**Maribacter forsetii grown with laminarin versus glucose**

Maribacter forsetii, a marine flavobacterium associated with particles, was grown on casamino acids with either laminarin or glucose as an added carbon source, and the two were compared. Laminarin is an algal β-1,3-glucan storage polysaccharide. Bacteria break it down outside the cell with endo-laminarinases of glycoside hydrolase family 16 and take up the oligosaccharides through SusC/SusD outer-membrane transporters.

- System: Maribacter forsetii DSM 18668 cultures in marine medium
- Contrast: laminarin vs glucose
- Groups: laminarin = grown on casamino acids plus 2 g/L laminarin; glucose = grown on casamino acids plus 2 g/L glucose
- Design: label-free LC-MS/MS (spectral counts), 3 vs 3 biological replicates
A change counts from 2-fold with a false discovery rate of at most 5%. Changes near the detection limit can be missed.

Of 2420 proteins tested, 5 were higher and 6 lower in “laminarin” than in “glucose”.

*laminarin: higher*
- WP_036153145.1, tetratricopeptide repeat protein [11-fold, 3/3 agree]
- WP_051941727.1, SusC/RagA family TonB-linked outer membrane protein [7.1-fold, 3/3 agree]
- WP_036156938.1, RagB/SusD family nutrient uptake outer membrane protein [3.5-fold, 3/3 agree]
- WP_157486487.1, hypothetical protein [3.5-fold, 3/3 agree]

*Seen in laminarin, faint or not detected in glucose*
- WP_051941695.1, family 16 glycosylhydrolase [3/3 replicates]

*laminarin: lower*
- WP_051941883.1, DNA sulfur modification protein DndD [11-fold, 3/3 agree]
- WP_036154496.1, zinc-binding alcohol dehydrogenase family protein [8.7-fold, 3/3 agree]
- WP_036153273.1, replicative DNA helicase [7.8-fold, 3/3 agree]
- WP_036156653.1, circularly permuted type 2 ATP-grasp protein [5.8-fold, 3/3 agree]
- WP_036157750.1, DNA mismatch repair protein MutS [4.8-fold, 3/3 agree]
- WP_036155549.1, ribonucleoside-diphosphate reductase subunit alpha [2.6-fold, 3/3 agree]

A family 16 glycosyl hydrolase was detected in laminarin-grown cells but not in glucose-grown cells, and a SusC and a SusD transporter rise with it, which fits extracellular cleavage of the polysaccharide followed by oligosaccharide import. Proteins lower on laminarin include replicative DNA helicase, MutS and ribonucleotide reductase, which may reflect differences in growth rate rather than sugar-specific regulation.